**LOC103630689 – threonine synthase, Zea mays**

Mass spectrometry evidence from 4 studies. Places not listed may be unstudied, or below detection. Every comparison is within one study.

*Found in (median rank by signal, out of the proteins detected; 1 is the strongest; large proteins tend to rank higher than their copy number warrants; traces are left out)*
- leaf [no. 560 of 1500 (1 study)]
- root [no. 710 of 1600 (2 studies, 600 to 820)]
- root (Zea mays with Herbaspirillum seropedicae) [no. 620 of 1000 (1 study)]

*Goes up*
- leaves of popcorn inbred line L80 (low nitrogen use efficiency) at V6 stage; low nitrogen (10% N) vs high nitrogen (100% N): quantified only in L80 low N (n=3)